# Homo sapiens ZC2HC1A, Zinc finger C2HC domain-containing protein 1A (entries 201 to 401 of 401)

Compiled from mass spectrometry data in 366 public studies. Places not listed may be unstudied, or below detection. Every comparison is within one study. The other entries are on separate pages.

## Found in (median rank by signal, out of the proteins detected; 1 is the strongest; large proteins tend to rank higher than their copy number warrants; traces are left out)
- stem cell-derived cerebral organoids [#3700 of 5600 (1 study)]
- glioblastoma cells [#4600 of 8700 (2 studies, 2600 to 6600)]
- MEL202 R625G-DEG cells [#4400 of 7900 (1 study)]
- DLD-1 cells [#4800 of 9300 (2 studies)]
- HT-1080 cells [#4700 of 8900 (1 study)]
- luminal progenitor cells [#3800 of 5800 (1 study)]
- HPAC cells [#3900 of 6100 (1 study)]
- GAMG cells [#4300 of 7400 (1 study)]
- neural stem cells [#4600 of 8400 (2 studies)]
- RCC4 cells [#4000 of 6300 (1 study)]
- induced pluripotent stem cells [#4500 of 7900 (10 studies, middle half 4200 to 4600)]
- MDA-MB-231-LM2 cells [#3800 of 5600 (1 study)]
- MCF-7 cells [#4400 of 7400 (7 studies, 3000 to 4900)]
- Huh7 cells [#4600 of 8200 (5 studies, 3600 to 6500)]
- SK-MEL-2 cells [#4600 of 8000 (1 study)]
- AsPC-1 cells [#4200 of 6700 (1 study)]
- umbilical vein endothelial cells [#4200 of 6500 (1 study)]
- dermal fibroblasts [#3900 of 5800 (6 studies, 260 to 4200)]
- U-87 MG cells [#4700 of 7900 (2 studies, 4600 to 4800)]
- iPSC-derived cardiomyocytes [#4300 of 6500 (3 studies, 2100 to 4500)]
- BLM cells [#4700 of 7700 (1 study)]
- LPS141 cells [#4300 of 6600 (1 study)]
- MIA PaCa-2 cells [#4200 of 6100 (1 study)]
- VL-17A cells [#4200 of 6100 (1 study)]
- prostate cancer organoids [#4500 of 7100 (1 study)]
- Merkel cell carcinoma xenograft tumor (Homo sapiens with Mus musculus) [#5600 of 11000 (1 study)]
- lung endothelial cells [#5000 of 8500 (1 study)]
- DAOY cells [#4600 of 7000 (1 study)]
- NCI-H929 cells [#5200 of 8500 (1 study)]
- KBM-7 cells [#4900 of 7500 (1 study)]
- JJN-3 cells [#5200 of 8400 (1 study)]
- melanoma cells [#4900 of 7400 (1 study)]
- cardiac endothelial cells [#5200 of 8400 (1 study)]
- cultured cancer cells [#5200 of 8300 (1 study)]
- brain endothelial cells [#5200 of 8500 (1 study)]
- liver endothelial cells [#5300 of 8400 (1 study)]
- kidney endothelial cells [#5300 of 8500 (1 study)]
- LP-1 cells [#5200 of 8100 (1 study)]
- WM239A cells [#5000 of 7100 (1 study)]
- LS180 cells [#6100 of 11000 (1 study)]
- HaCaT cells [#5200 of 7700 (2 studies, 3900 to 6500)]
- blood outgrowth endothelial cells [#5400 of 8300 (1 study)]
- colorectal tumor [#6000 of 10000 (1 study)]
- Flp-In T-REx 293 cells [#5400 of 8300 (1 study)]
- K562 cells [#5400 of 8100 (1 study)]
- HepG2 cells [#5500 of 8200 (3 studies, 3000 to 5600)]
- KYSE-270 cells [#5500 of 8300 (1 study)]
- NCI-H1975 cells [#5500 of 7900 (1 study)]
- aortic endothelial cells [#5700 of 8600 (1 study)]
- T-REx-293 cells [#5900 of 8900 (1 study)]
- lentoid bodies [#6000 of 8700 (1 study)]
- COR-L24 cells [#5900 of 8500 (1 study)]

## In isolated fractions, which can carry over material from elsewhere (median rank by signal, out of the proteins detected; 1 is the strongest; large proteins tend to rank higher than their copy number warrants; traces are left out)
- iPSC-derived motor neurons, synaptosomes [#400 of 3300 (1 study)]
- hippocampus, lysis buffer extract [#1100 of 4300 (1 study)]
- fibroblasts, organelles (Homo sapiens with Murine respirovirus) [#1500 of 6700 (1 study)]
- fibroblasts, organelles [#1500 of 6700 (1 study)]
- IMR-90 cells, insoluble fraction [#2200 of 7300 (1 study)]

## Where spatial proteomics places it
- nucleus [U2OS cells, HEK293 cells]

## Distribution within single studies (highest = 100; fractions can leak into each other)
- SK-BR-3 cells 100, MCF7 cells 49, HCC1954 cells 45, HCC1569 cells 44, down to HCC70 cells 20
- MDA-MB-157 cells 100, HCC38 cells 69, MCF7 cells 65, SUM149PT cells 58, down to BT-20 cells 30
- BT-549 cells 100, HCC1599 cells 99, SUM185PE cells 93, MDA-MB-453 cells 78, down to HCC2157 cells 34
- RKO cells 100, induced pluripotent stem cells 64, HT-29 cells 25
- LC4-1 cells 100, COG-LL-356h cells 79, P30-OHKUBO cells 77, HAL-01 cells 75, down to COG-LL-394h cells 9
- LC4-1 cells 100, HAL-01 cells 85, MN-60 cells 54, HPB-ALL cells 45, down to 697 cells 6
- TT cells 100, COR-L24 cells 45, KYSE-270 cells 42, SU.86.86 cells 26
- SK-N-AS cells 100, HEK293T cells 26, CAL-33 cells 18, Jurkat cells 9
- U2OS cells 100, RPE1 cells 90, HCT116 cells 89, HEK293T cells 42
- HLE cells 100, HLF cells 62, PH5CH hepatocytes 57, SNU-387 cells 55, down to HuH-6 cells 8
- MCF7 cells 100, LPS141 cells 87, SK-MEL-147 cells 68, NCI-H2030 cells 65, down to K562 cells 8
- PANC-1 cells 100, Panc 10.05 cells 63, HPAC cells 42, AsPC-1 cells 40, down to SW1990 cells 13
- HLE cells 100, PH5CM-LTb1 cells 76, HLF cells 62, PH5CH-LTm cells 61, down to Huh-6 cells 8
- fractions of neural stem cells: cytosol 100, whole 96, nucleus 49

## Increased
- 22Rv1 prostate cancer cells vs benign RWPE-1 cells, both in MEM [human 22Rv1 prostate cancer cells vs human RWPE-1 benign prostate epithelial cells]: 2.2x (n=3)
- BT-549 triple-negative breast cancer cells vs non-tumorigenic MCF-10A cells [human BT-549 breast cancer cells vs human MCF-10A breast epithelial cells]: 4.6x (n=9)
- SARS-CoV-2 infection (24 h) vs mock [human Calu-3 cells]: 1.4x (n=3)
- day 70 vs day 0 of differentiation [human cerebral organoids derived from stem cells]: 1.5x (n=4)
- day 120 vs day 0 of differentiation [human cerebral organoids derived from stem cells]: 1.4x (n=4)
- doxycycline-induced EWSR1-ERG knockdown vs untreated [human CHLA-25 Ewing sarcoma cells with doxycycline-inducible EWSR1-ERG shRNA]: 2.7x (n=3)
- cortical organoids (IDMA medium) vs undifferentiated iPSCs [10-week cortical organoids differentiated from human induced pluripotent stem cells vs human induced pluripotent stem cells (UCLiOO017-A-1 line)]: 15x (n=3)
- cortical organoids (BrainPhys medium) vs undifferentiated iPSCs [10-week cortical organoids differentiated from human induced pluripotent stem cells vs human induced pluripotent stem cells (UCLiOO017-A-1 line)]: 4.7x (n=3)
- 14 days of differentiation (PBS) vs undifferentiated [human neural stem cells differentiated in culture for 14 days vs human neural stem cells in culture]: 3.2x (n=3)
- embryoid body differentiation vs undifferentiated stem cells [embryoid bodies differentiated from human HS980 embryonic stem cells vs human HS980 embryonic stem cells]: 1.3x (n=3)
- doxycycline-induced EWSR1-ERG knockdown vs untreated [human EW-3 Ewing sarcoma cells with doxycycline-inducible EWSR1-ERG shRNA]: 2.2x (n=3)
- Ngn2-induced neurons (18 days) vs hiPSCs [human hiPSC-derived Ngn2-induced neurons vs human hiPSCs]: 19x (n=2)
- day 2 vs day 0 of neuronal differentiation [H9 human embryonic stem cells differentiating into induced neurons by NGN2 induction]: 1.3x (n=2)
- day 4 vs day 0 of neuronal differentiation [H9 human embryonic stem cells differentiating into induced neurons by NGN2 induction]: 1.6x (n=2)
- day 6 vs day 0 of neuronal differentiation [H9 human embryonic stem cells differentiating into induced neurons by NGN2 induction]: 2x (n=2)
- day 8 vs day 0 of neuronal differentiation [H9 human embryonic stem cells differentiating into induced neurons by NGN2 induction]: 2.1x (n=2); this study has 2 more such comparisons
- 9 days of differentiation vs undifferentiated iPSCs [human iPSC-derived NGN2-induced glial-free excitatory neurons (igNeurons) differentiated from iPSCs]: 14x (n=3)
- day 40 neurons vs undifferentiated iPSCs [human iPSC-derived NGN2-induced glial-free excitatory neurons (igNeurons) differentiated from iPSCs]: 23x (n=3)
- day 7 of neuronal induction vs undifferentiated iPSCs [human iPSC-derived cells carrying doxycycline-inducible NGN2, cultured feeder-free]: 6.9x (n=3)
- day 14 of neuronal induction vs undifferentiated iPSCs [human iPSC-derived cells carrying doxycycline-inducible NGN2, cultured feeder-free]: 7.2x (n=3)
- day 3 of neuronal differentiation vs undifferentiated iPSCs [human KOLF2.1J iPSCs differentiated into neurons in culture]: 1.7x (n=5)
- day 7 of neuronal differentiation vs undifferentiated iPSCs [human KOLF2.1J iPSCs differentiated into neurons in culture]: 5.1x (n=5)
- day 10 of neuronal differentiation vs undifferentiated iPSCs [human KOLF2.1J iPSCs differentiated into neurons in culture]: 7.8x (n=5)
- day 14 of neuronal differentiation vs undifferentiated iPSCs [human KOLF2.1J iPSCs differentiated into neurons in culture]: 9.6x (n=5); this study has 2 more such comparisons
- day 5 vs day 0 of doxycycline-induced NGN3 differentiation [human NGN3-inducible iPSC-derived neurons (NGN3m line) differentiated in culture]: 1.7x (n=3)
- day 5 vs day 3 of doxycycline-induced NGN3 differentiation [human NGN3-inducible iPSC-derived neurons (NGN3m line) differentiated in culture]: 1.7x (n=3)
- LNCaP prostate cancer cells vs benign RWPE-1 cells, both in MEM [human LNCaP prostate cancer cells vs human RWPE-1 benign prostate epithelial cells]: 2.2x (n=3)
- day 15 of differentiation vs day 0, wild type [human LUHMES cells differentiated towards neurons in culture]: 6.8x (n=3)
- TGF-β1 (10 days) vs untreated [human MCF10A cells]: 1.8x (n=2)
- long-term estrogen-deprived (LTED) cells in their own estrogen-free medium vs parental cells in normal medium [human MCF7 breast cancer cells]: 1.6x (n=3)
- long-term estrogen deprivation vs parental regular medium [human MCF7 breast cancer cells]: 1.5x (n=3)
- cisplatin-resistant vs cisplatin-sensitive [human MDA-MB-231 triple-negative breast cancer cells]: 2x (n=3)
- cisplatin-resistant vs cisplatin-sensitive [human MDA-MB-231 triple-negative breast cancer cells]: 1.5x (n=3)
- radioresistant vs parental (radiosensitive) [human MDA-MB-231 triple-negative breast cancer cells]: 2.7x (n=3)
- differentiation time point 10 vs time point 1 [human iPSC-derived patterned motor neurons]: 4.9x (n=2)
- day 120 vs day 40 in hSYN1::dTomato+ neurons [hSYN1::dTomato-positive cells FACS-sorted from telencephalic organoids grown from human H9 dual reporter stem cells]: 1.4x (n=3)
- sotorasib (5 days) vs DMSO [human pancreatic ductal adenocarcinoma cells]: 1.5x (n=3)
- JWJ-01-306 (5 days) vs DMSO [human pancreatic ductal adenocarcinoma cells]: 2.2x (n=3)
- PC3 prostate cancer cells vs benign RWPE-1 cells, both in MEM [human PC3 prostate cancer cells vs human RWPE-1 benign prostate epithelial cells]: 6.3x (n=3)
- doxycycline-induced EWSR1-FLI1 knockdown vs untreated [human POE Ewing sarcoma cells with doxycycline-inducible EWSR1-FLI1 shRNA]: 2.1x (n=3)
- STAU1 knockdown vs control [human RD embryonal rhabdomyosarcoma cells]: 2.3x (n=3)
- doxycycline-induced EWSR1-FLI1 knockdown vs untreated [human RD-ES Ewing sarcoma cells with doxycycline-inducible EWSR1-FLI1 shRNA]: 2.2x (n=3)
- day 3 vs day 0 of neuronal induction, 2D culture [human ReNcell neural stem cells differentiated into neurons]: 1.6x (n=2)
- day 8 vs day 0 of neuronal induction, 2D culture [human ReNcell neural stem cells differentiated into neurons]: 2.1x (n=2)
- day 18 vs day 0 of neuronal induction, 2D culture [human ReNcell neural stem cells differentiated into neurons]: 1.5x (n=2)
- day 3 vs day 0 of neuronal induction, 3D culture [human ReNcell neural stem cells differentiated into neurons]: 1.3x (n=2)
- differentiated vs undifferentiated, wild type [human SH-SY5Y neuroblastoma cells]: 1.6x (n=3)
- FT671 vs DMSO, undifferentiated [human SH-SY5Y neuroblastoma cells]: 1.7x (n=3)
- doxycycline-induced EWSR1-FLI1 knockdown vs untreated [human SK-ES-1 Ewing sarcoma cells with doxycycline-inducible EWSR1-FLI1 shRNA]: 1.5x (n=3)
- day 90 vs day 60 [intact dorsal forebrain-enriched telencephalic organoids grown from human H9 embryonic stem cells]: 1.6x (n=3)
- 2% DMSO vs N2B27 medium without DMSO [human naive pluripotent stem cells differentiated in 2D culture toward trophectoderm]: 2.3x

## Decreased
- EBV infection (2 days) vs uninfected [primary B cells isolated from human peripheral blood and cultured]: 1.6x (n=3)
- EBV infection (4 days) vs uninfected [primary B cells isolated from human peripheral blood and cultured]: 2.1x (n=3)
- EBV infection (7 days) vs uninfected [primary B cells isolated from human peripheral blood and cultured]: 1.9x (n=3)
- EBV infection (14 days) vs uninfected [primary B cells isolated from human peripheral blood and cultured]: 1.6x (n=3)
- invasive carcinoma vs FOXJ1-negative epithelium [laser-microdissected epithelial cells from human fallopian tube lesions and high-grade serous carcinoma]: 2.3x (n=6)
- gefitinib-resistant HCC827/GR vs parental HCC827 [human HCC827 lung adenocarcinoma cells]: 1.8x (n=3)
- BRG1 knockout after 8 months vs early time point [human HCT116 colorectal cancer cells]: 1.3x (n=2)
- L444P GCase overexpression vs empty vector [human Flp-In T-REx HEK293 cells inducibly expressing V5-FLAG-tagged GCase or empty vector]: 1.3x (n=2)
- hypoxia (1% O2, 1 week) vs normoxia (21% O2) [human HEK293 wild-type cells]: 1.5x (n=3)
- MG132 vs DMSO in complete medium [human HEK293T cells]: 1.7x (n=4)
- MLN4924 vs DMSO in complete medium [human HEK293T cells]: 1.7x (n=4)
- MG132 vs DMSO in cysteine-free medium [human HEK293T cells]: 1.8x (n=4)
- ionizing radiation-induced senescence vs proliferating cells [human hTERT RPE-1 retinal pigment epithelial cells]: 1.8x (n=4)
- induced hepatocytes vs iPSCs, both control [induced hepatocytes differentiated from human iPSCs in culture vs human induced pluripotent stem cells]: quantified only in iPSC control (n=5)
- lesional vs non-lesional skin of psoriasis patients [laser-microdissected inner epidermis (excluding stratum corneum) of human skin biopsies]: 1.6x (n=8)
- lesional psoriasis skin vs healthy control skin [laser-microdissected inner epidermis (excluding stratum corneum) of human skin biopsies]: 1.6x (n=8)
- HSV-1 (MOI 0.1, 5 days) vs mock infection [human iPSC-derived (KOLF2.1J) neurons differentiated for 21 days]: 1.8x (n=3)
- HSV-1 (MOI 1, 5 days) vs mock infection [human iPSC-derived (KOLF2.1J) neurons differentiated for 21 days]: 2.1x (n=3)
- day 7 of differentiation vs day 0 iPSCs [human Ff-I01 iPSCs differentiated into hepatocyte-like cells in 2D culture]: 2.5x (n=3)
- day 13 of differentiation vs day 0 iPSCs [human Ff-I01 iPSCs differentiated into hepatocyte-like cells in 2D culture]: 2.2x (n=3)
- day 17 of differentiation vs day 0 iPSCs [human Ff-I01 iPSCs differentiated into hepatocyte-like cells in 2D culture]: 3.6x (n=2)
- day 21 of differentiation vs day 0 iPSCs [human Ff-I01 iPSCs differentiated into hepatocyte-like cells in 2D culture]: 2.9x (n=3)
- chronic BRAF-inhibitor resistant vs parental, both DMSO-treated [human K029A melanoma cells]: 1.7x (n=3)
- LIN28A overexpression vs empty vector [human K562 cells stably transduced with a lentiviral vector]: 2.8x (n=3)
- differentiation day 4 (96 h) vs proliferating myoblasts (day -1) [immortalized human KM155C25 skeletal muscle satellite cells]: 1.3x (n=3)
- palbociclib (7 days) vs DMSO, serum-free medium for the last 24 h [human MDA-MB-231 breast cancer cells]: 1.3x (n=3)
- palbociclib alone (enlarged) vs palbociclib plus Torin1 for 6 days [human RPE1 cells arrested in G1 with palbociclib]: 1.6x (n=3)
- enlarged cells vs contact-inhibited cells, both in palbociclib for 6 days [human RPE1 cells arrested in G1 with palbociclib]: 1.5x (n=3)
- rosiglitazone vs DMSO (8 days) [in vitro differentiated human SGBS adipocytes]: 1.5x (n=3)
- heterozygous USP7 knockout vs wild type, differentiated [human SH-SY5Y neuroblastoma cells]: 1.6x (n=3)
- 2 days after wounding vs 1 day after wounding [full-thickness skin biopsies from leg wounds of healthy older adults]: 1.4x (n=14)
- 7 days after wounding vs 1 day after wounding [full-thickness skin biopsies from leg wounds of healthy older adults]: 2x (n=14)
- acidic pH 6.4 vs pH 7.4, both in hypoxia [human SW1222 colorectal cancer cells]: 1.7x (n=3)
- CPSF6 knockdown vs non-silencing control, both at 37 °C [human U-2 OS osteosarcoma cells]: 1.8x (n=4)
- CPSF6 knockdown vs non-silencing control, both at 39 °C [human U-2 OS osteosarcoma cells]: 2x (n=4)

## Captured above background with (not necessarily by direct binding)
- ADAR1 p150 wild-type bait vs GFP control bait, no interferon [tagged-bait pull-downs from human Flp-In T-REx 293 cells]: 5.2x (n=2)
- anti-p62 immunoprecipitation vs IgG control, tetrasomy 5 cells with DMSO [immunoprecipitates from human HCT116 colon carcinoma cells]: 2.3x (n=4)
- BioID-Myc-EYA4 pull-down vs BioID-Myc alone [streptavidin pull-downs of biotinylated proteins from human HEK293T cells expressing BioID-Myc constructs]: 2.6x (n=4)
- HBc-HA pull-down vs empty vector control pull-down [anti-HA pull-downs from human HepG2-NTCP cells transfected with empty vector or HA-tagged hepatitis B virus core protein]: quantified only in HBc-HA (n=3)
- MXP probe pull-down vs DMSO beads [pull-downs from lysates of BRCA1-corrected human UWB1.289 ovarian cancer cells]: quantified only in Corrected MXP (n=2)
- MXP probe pull-down vs negative-control probe MXP-NC [pull-downs from lysates of BRCA1-corrected human UWB1.289 ovarian cancer cells]: quantified only in Corrected MXP (n=2)

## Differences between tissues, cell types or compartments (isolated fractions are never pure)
- density fraction 8 vs fraction 1 [extracellular vesicles isolated by density gradient from postmortem brain tissue of individuals with Alzheimer's disease]: 8.3x lower (n=5)
- membrane/organelle fraction vs cytosol, resting cells [Homo sapiens CD4+ T cells]: 2x lower (n=3)
- isolated cerebral vessels vs bulk cortical tissue [cortical brain tissue of healthy adult humans]: 14x lower (n=4)
- FOXJ1-positive vs FOXJ1-negative epithelium [laser-microdissected epithelial cells from human fallopian tube lesions and high-grade serous carcinoma]: 2.1x higher (n=25)
- HepG2 cells vs PH5CH hepatocytes [Homo sapiens]: 1.7x lower (n=3)
- HT-29 cells vs iPSCs [Homo sapiens]: 2.5x lower (n=3)
- nucleus vs whole cell input [human neural stem cells]: 1.8x lower (n=4)
- nucleus vs cytosol [human neural stem cells]: 2x lower (n=4)
- hSYN1::dTomato+ neurons vs SOX2::EGFP+ progenitors at day 40 [Homo sapiens]: 2.7x higher (n=3)
- hSYN1::dTomato+ neurons vs SOX2::EGFP+ progenitors at day 60 [Homo sapiens]: 1.4x higher (n=3)
- hSYN1::dTomato+ neurons vs SOX2::EGFP+ progenitors at day 90 [Homo sapiens]: 1.5x higher (n=3)
- hSYN1::dTomato+ neurons vs SOX2::EGFP+ progenitors at day 120 [Homo sapiens]: 2.1x higher (n=3)
- RKO cells vs iPSCs [Homo sapiens]: 1.5x higher (n=3)
- subacromial bursa vs supraspinatus tendon [Homo sapiens]: 1.4x lower (n=7)

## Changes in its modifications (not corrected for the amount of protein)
- K159 acetylation (Q96GY0): HDAC3 knockout with catalytically inactive HDAC3 vs wild type [human HAP1 cells]: 1.7x lower (n=3)
- S179 phosphorylation (Q96GY0): MRTX1257 (24 h) vs DMSO [human MIA PaCa-2 pancreatic cancer cells]: 1.6x lower (n=4)
- S179 phosphorylation (Q96GY0): 8 days vs 0 min of differentiation [human pluripotent stem cells differentiating into cerebral organoids]: 1.4x higher (n=4)
- S223 phosphorylation (Q96GY0): 30 min anti-IgM stimulation vs unstimulated, both with DMSO solvent [human BL-2 Burkitt lymphoma cells]: 1.5x lower (n=2)
- S223 phosphorylation (Q96GY0): 10% serum (10 min) vs untreated [human DLD-1 cells]: 39x lower (n=4)
- S223 phosphorylation (Q96GY0): Salmonella infection (30 min) vs uninfected [human HCT116 cells]: 1.8x lower (n=3)
- S223 phosphorylation (Q96GY0): Salmonella infection (2 h) vs uninfected [human HCT116 cells]: 2.4x lower (n=3)
- S223 phosphorylation (Q96GY0): cisplatin for 24 h vs untreated, V5-CT45 cells [human OVCAR5 ovarian cancer cells]: 2x lower (n=4)
- S223 phosphorylation (Q96GY0): vvDD-IL2 vaccinia virus infection vs mock [human PANC-1 pancreatic carcinoma cells]: 1.3x lower (n=4)
- S223 phosphorylation (Q96GY0): USP7 inhibitor (2 h) vs untreated [human retinal pigment epithelial cells]: 1.3x higher (n=3)
- S223 phosphorylation (Q96GY0): USP7 inhibitor (4 h) vs untreated [human retinal pigment epithelial cells]: 1.7x higher (n=2)
- S223 phosphorylation (Q96GY0): okadaic acid vs untreated [human retinal pigment epithelial cells]: 2x higher (n=3)
- S223 phosphorylation (Q96GY0): 4 days vs 0 min of differentiation [human pluripotent stem cells differentiating into cerebral organoids]: 1.5x lower (n=4)
- S223 phosphorylation (Q96GY0): LB-100 (4 µM, 12 h) vs untreated [human SW-480 colorectal adenocarcinoma cells]: 2.4x higher (n=4)
- S292 phosphorylation (Q96GY0): vincristine vs untreated [human BE(2)-C MYCN-amplified neuroblastoma cells]: 2.2x higher (n=3)
- S292 phosphorylation (Q96GY0): Salmonella infection for 2 h vs 30 min [human HCT116 cells]: 1.6x lower (n=3)
- S292 phosphorylation (Q96GY0): monkeypox virus infection (24 h) vs mock [human foreskin fibroblast HFF-1 cells]: 1.5x higher (n=5)
- S292 phosphorylation (Q96GY0): okadaic acid vs untreated [human retinal pigment epithelial cells]: 1.7x higher (n=3)
- S292 phosphorylation (Q96GY0): DYRK1B-SFB overexpression (doxycycline, 36 h) vs DYRK1B control line [human RPE1 epithelial cells]: 1.9x lower (n=2)
- T182 phosphorylation (Q96GY0): vvDD-IL2 vaccinia virus infection vs mock [human PANC-1 pancreatic carcinoma cells]: 1.6x lower (n=4)
- T182 phosphorylation (Q96GY0): DYRK1B-SFB overexpression (doxycycline, 36 h) vs DYRK1B control line [human RPE1 epithelial cells]: 2.7x lower (n=2)
- T244 phosphorylation (Q96GY0): 10% serum (10 min) vs untreated [human cardiac myocytes (HCM) in culture]: 2x lower (n=4)
- T244 phosphorylation (Q96GY0): 10 µM L41 (72 h) vs untreated [human U251 glioblastoma cells]: 1.9x higher (n=4)